# Hcn2 (Potassium/sodium hyperpolarization-activated cyclic nucleotide-gated channel 2), Rattus norvegicus

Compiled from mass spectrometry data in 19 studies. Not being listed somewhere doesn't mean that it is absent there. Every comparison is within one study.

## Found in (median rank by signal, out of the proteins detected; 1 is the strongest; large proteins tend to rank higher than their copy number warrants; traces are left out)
- cerebellar white matter | rank 740 of 4900 (1 study)
- spinal cord | rank 1800 of 5500 (4 studies, 1600 to 1900)
- cerebellum molecular layer | rank 1800 of 5100 (1 study)
- brain | rank 1600 of 3200 (4 studies, 1100 to 2400)
- neocortex | rank 1800 of 3300 (1 study)
- hippocampus | rank 2600 of 6800 (4 studies, 1400 to 3300)
- trigeminal ganglion | rank 2200 of 4800 (1 study)
- frontal cortex | rank 2600 of 5800 (2 studies, 2500 to 2600)
- lateral septum | rank 2200 of 3800 (1 study)
- nucleus accumbens | rank 3000 of 5900 (2 studies, 2700 to 3300)

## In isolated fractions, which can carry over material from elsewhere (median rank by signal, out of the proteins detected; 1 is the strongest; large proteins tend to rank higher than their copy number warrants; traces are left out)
- frontal cortex, synaptosomes | rank 2000 of 6700 (1 study)

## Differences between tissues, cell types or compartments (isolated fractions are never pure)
- liver vs brain, in Rattus norvegicus: 23× lower (n=8, technical repeats)